**Proteins co-immunoprecipitated with HA-tagged RBP23 from Leishmania infantum promastigote cytoplasmic extracts**

RBP23 is an RNA-binding protein of Leishmania that associates with poly(A)-binding protein 1 (PABP1), one of three PABP homologues in these parasites. An HA-tagged copy of RBP23 was expressed in cultured Leishmania infantum promastigotes and pulled down with anti-HA beads from cytoplasmic extracts. Pull-downs from untransfected wild-type cells served as the background control. The extracts were not treated with RNase, so proteins held on the same mRNAs as the bait can co-purify alongside direct partners.

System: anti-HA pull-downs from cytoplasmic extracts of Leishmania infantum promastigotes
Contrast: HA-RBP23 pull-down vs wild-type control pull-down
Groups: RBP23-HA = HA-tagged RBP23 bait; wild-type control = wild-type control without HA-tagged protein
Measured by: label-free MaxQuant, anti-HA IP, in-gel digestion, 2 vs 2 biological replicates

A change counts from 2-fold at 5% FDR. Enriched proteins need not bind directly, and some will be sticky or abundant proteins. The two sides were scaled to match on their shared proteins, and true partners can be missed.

Of 589 proteins compared, 7 were enriched.

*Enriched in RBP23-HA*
gene,description,fold change,consistent replicates,q
LINJ_17_0610,Putative RNA-binding protein,270-fold,2/2,0.0001
LINJ_30_0460,Putative eukaryotic translation initiation factor 4e,100-fold,2/2,0.01
LINJ_20_1670,Uncharacterized protein,100-fold,2/2,0.02
PABP1,Polyadenylate-binding protein,63-fold,2/2,0.0001
LINJ_18_0300,Uncharacterized protein,22-fold,2/2,0.02
LINJ_05_0450,Uncharacterized protein,10-fold,2/2,0.04
LINJ_27_1220,ATP-dependent RNA helicase,9.7-fold,2/2,0.01

The enriched set is small and includes translation-related proteins: PABP1, a putative eIF4E translation initiation factor and an ATP-dependent RNA helicase. This fits a cap-binding translation initiation complex working with PABP1. Several enriched proteins are uncharacterized, so their roles are unknown.